MIF4G domain-containing protein (Mif4gd) in Mus musculus

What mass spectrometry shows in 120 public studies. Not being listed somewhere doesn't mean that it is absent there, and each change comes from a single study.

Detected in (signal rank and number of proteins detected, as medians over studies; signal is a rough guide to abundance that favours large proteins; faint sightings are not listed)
round spermatids; rank 1100 of 6100 (2 studies, 320 to 2000)
activated B cells; rank 2400 of 7800 (2 studies, 1300 to 3400)
subcutaneous adipose tissue; rank 2600 of 8700 (1 study)
MIN6 cells; rank 2700 of 8300 (1 study)
spinal cord stem cell cultures; rank 2800 of 7700 (1 study)
visceral adipose tissue; rank 2600 of 6300 (2 studies, 2500 to 2700)
γδT17 cells; rank 2900 of 6100 (1 study)
testis; rank 3200 of 7200 (5 studies, 2200 to 6300)
Th17 cells; rank 3000 of 6000 (1 study)
aorta; rank 2700 of 4600 (2 studies, 2600 to 2800)
cortical GFP-negative cells; rank 2800 of 4700 (1 study)
brown adipose tissue; rank 3200 of 6000 (4 studies, 3100 to 4200)
ovary; rank 3700 of 7900 (1 study)
liver; rank 3300 of 6100 (34 studies, middle half 2600 to 3800)
subcutaneous white adipose tissue; rank 3600 of 6900 (2 studies, 3000 to 4300)
glomerulus; rank 3600 of 6300 (1 study)
epididymal white adipose tissue; rank 3700 of 6700 (2 studies, 3500 to 4000)
astrocytes; rank 3800 of 6800 (2 studies, 3200 to 4300)
CD4+ T cells; rank 3800 of 6600 (2 studies, 3700 to 3800)
small intestine; rank 3800 of 6900 (1 study)
B cells; rank 3600 of 6000 (1 study)
gonadal white adipocytes; rank 4100 of 7600 (1 study)
marginal zone B cells; rank 3300 of 4900 (1 study)
splenic marginal zone B cells; rank 3300 of 4900 (1 study)
lung fibroblasts; rank 4100 of 7100 (1 study)
brain endothelial cells; rank 3600 of 5500 (1 study)
pancreas; rank 4400 of 7900 (1 study)
adipose tissue; rank 4100 of 6500 (1 study)
small cell lung cancer cells; rank 3900 of 5700 (1 study)
retina; rank 4600 of 7700 (1 study)
spleen; rank 4800 of 8300 (5 studies, 2100 to 5900)
embryonic stem cells; rank 4200 of 6400 (5 studies, 1900 to 4900)
Th2 cells; rank 4500 of 7100 (1 study)
CD8+ T cells; rank 4500 of 7100 (3 studies, 3500 to 4900)
colon; rank 5000 of 8800 (3 studies, 4900 to 5300)
hepatocytes; rank 4700 of 7700 (2 studies, 4500 to 5000)
sciatic nerve; rank 4500 of 6800 (2 studies)
NIH-3T3 cells; rank 4500 of 6800 (1 study)
MutuDC cells; rank 4400 of 6400 (1 study)
lung; rank 4900 of 8200 (6 studies, 1700 to 6400)
bone marrow-derived macrophages; rank 4400 of 6500 (3 studies, 4300 to 4500)
embryonic fibroblasts; rank 4800 of 7300 (4 studies, 4000 to 6100)
liver sinusoidal endothelial cells; rank 4500 of 6500 (1 study)
spinal cord macrophages; rank 5100 of 8400 (1 study)
peritoneal macrophages; rank 4700 of 6800 (1 study)
glomeruli; rank 5600 of 9700 (1 study)
hippocampus; rank 4800 of 6800 (1 study)
brain; rank 5100 of 7600 (3 studies, 3300 to 7400)
mammary xenograft tumor (Homo sapiens with Mus musculus); rank 5200 of 8100 (1 study)
kidney; rank 5500 of 8200 (3 studies, 5400 to 6600)
kidney glomerulus; rank 6000 of 8800 (1 study)
hepatoma cells; rank 6000 of 8600 (1 study)

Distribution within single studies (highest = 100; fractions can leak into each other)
liver 100, kidney 49, brain 37
fractions of neural stem cells: cytosol 100, whole 65, nucleus 46

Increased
primary B cells from mouse lymph nodes; activated vs naive: 2x (n=3)
46C mouse embryonic stem cells; 2i + LIF medium vs serum + LIF medium: 7x (n=2)
immortalized bone-marrow-derived macrophages from mice; Pam3CSK4 priming then transfected Kdo2-lipid A vs untreated: quantified only in Primed + Kdo2 (n=3)
liver of mice; advanced NASH (fibrotic) vs normal: 1.7x (n=8)
cytoplasmic fraction of livers from 3-month-old C57BL/6 mice; p62 T352A knock-in vs p62 wild type, both with hepatocyte Atg7 knockout: 2.5x
MutuDC dendritic cell line from mouse; CpG vs mock: 1.9x (n=3)
sorted male germ cells from mouse testis; early pachytene vs zygotene spermatocytes: 8.9x (n=3)
visceral white adipose tissue of adult male C57BL/6 mice; high-fat diet in low responders vs control diet: 12x (n=6)

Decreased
primary B cells from mouse lymph nodes, activated in culture; rapamycin vs no rapamycin, both with anti-IgM + anti-CD40 + IL-4: 1.7x (n=3)
subcellular fractions of mouse Ba/F3 cells expressing FLT3-ITD in the juxtamembrane domain; midostaurin (100 nM, 24 h) vs untreated: 3.1x (n=3)
C2C12 mouse myotubes; T-cadherin siRNA vs control siRNA: 1.6x (n=4)
EpCAM+ colonic epithelial cells sorted from distal colon of C57BL/6 mice; wild-type C. rodentium-attached cells (6 dpi) vs uninfected: 1.9x (n=3)
EpCAM+ colonic epithelial cells sorted from distal colon of C57BL/6 mice; CRM12 C. rodentium-attached cells (6 dpi) vs uninfected: 1.9x (n=3)
mouse embryonic fibroblasts and early iPSC colonies during reprogramming with Yamanaka factors; CYLD-deficient vs wild-type, day 3 of reprogramming: 2.6x (n=3)
mouse embryonic fibroblasts and early iPSC colonies during reprogramming with Yamanaka factors; CYLD-deficient vs wild-type, day 4 of reprogramming: 2.4x (n=3)
mouse embryonic stem cells (E14TG2a) differentiated towards epiblast-like cells; 48 h of epiblast-like cell induction vs untreated: 1.8x (n=4)
mouse EPP2 pancreatic cancer cells with doxycycline-induced Cas9; Elp3 knockout vs control, both with 50 nM rapamycin: 1.6x (n=5)
mouse embryonic stem cell-derived gastruloids; 96 h vs 0 h: quantified only in 0 h (n=3)
mouse embryonic stem cell-derived gastruloids; 120 h vs 0 h: quantified only in 0 h (n=3)
intestinal epithelial cells isolated from the colon of mice; wild-type Citrobacter rodentium infection vs uninfected: 1.8x (n=2)
liver of mice; liver-specific Lonp1 knockout vs wild type: 2.1x (n=3)
cytoplasmic fraction of livers from 3-month-old C57BL/6 mice; hepatocyte-specific Atg7 knockout vs control: 2.3x
sorted male germ cells from mouse testis; round spermatids vs late diplotene spermatocytes: 1.6x (n=3)
splenic B cells from adult C57BL/6J mice; fluvastatin pre-treatment vs none, both LPS + IL-4 in cholesterol-free medium: 1.7x (n=4)
splenic B cells from adult C57BL/6J mice; cholesterol-free vs normal medium, both LPS + IL-4: 1.6x (n=4)

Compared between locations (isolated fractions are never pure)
Mus musculus; cerebellum vs frontal cortex: 2.2x higher (n=8)
Mus musculus nuclear extract; kidney vs liver, ZT4: 2.1x lower (n=3)
Mus musculus nuclear extract; kidney vs liver, ZT7: 3x lower (n=3)
Mus musculus nuclear extract; kidney vs liver, ZT10: 3.9x lower (n=3)
Mus musculus; liver vs brain: 2.7x higher (n=2)
Mus musculus nuclear extract; lung vs liver, ZT7: 3.8x lower (n=3)
Mus musculus nuclear extract; lung vs liver, ZT10: 2.3x lower (n=3)
mouse neural stem cells; nucleus vs cytosol: 2.1x lower (n=4)